Drosophila melanogaster Endoribonuclease Arlr (Arlr)

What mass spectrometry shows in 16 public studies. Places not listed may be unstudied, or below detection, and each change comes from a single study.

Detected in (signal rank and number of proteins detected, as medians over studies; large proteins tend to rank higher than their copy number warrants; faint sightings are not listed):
- prepupa; rank 630 of 6900 (1 study)
- larva; rank 680 of 5100 (2 studies, 540 to 820)
- head; rank 650 of 4600 (4 studies, 480 to 870)
- female reproductive tract; rank 820 of 1700 (1 study)
- flight muscle; rank 1000 of 2200 (1 study)
- whole body; rank 1400 of 3100 (3 studies, 1200 to 1500)
- male accessory gland; rank 1000 of 1500 (1 study)
- testis; rank 3300 of 5700 (1 study)

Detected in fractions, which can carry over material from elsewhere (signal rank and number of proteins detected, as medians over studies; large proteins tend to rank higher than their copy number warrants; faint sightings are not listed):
- brain, mitochondria; rank 480 of 2000 (1 study)

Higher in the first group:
- P. entomophila infection (16 h) vs uninfected [dissected guts of adult female Drosophila melanogaster]: 1.6x (n=5)
- salm knockdown vs wild type [indirect flight muscles of adult Drosophila melanogaster]: 4.2x (n=2)

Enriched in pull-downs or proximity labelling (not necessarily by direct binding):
- anti-BRP immunoprecipitation vs IgG control [immunoprecipitates from synaptosome preparations of adult Drosophila melanogaster heads]: 6.7x (n=4)
- Golgi Mgat2-TurboID vs lacZ control without TurboID [biotinylated proteins pulled down from larval hemolymph of Drosophila melanogaster expressing a biotin ligase in the fat body]: 10x (n=3)
- Golgi Mgat2-TurboID vs cytosolic V5-TurboID [biotinylated proteins pulled down from larval hemolymph of Drosophila melanogaster expressing a biotin ligase in the fat body]: 24x (n=3)
- ER BirA*G3-ER vs lacZ control without TurboID [biotinylated proteins pulled down from larval hemolymph of Drosophila melanogaster expressing a biotin ligase in the fat body]: 4.7x (n=3)

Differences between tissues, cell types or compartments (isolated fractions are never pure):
- jump muscle vs flight muscle [Drosophila melanogaster]: 1.9x higher (n=2)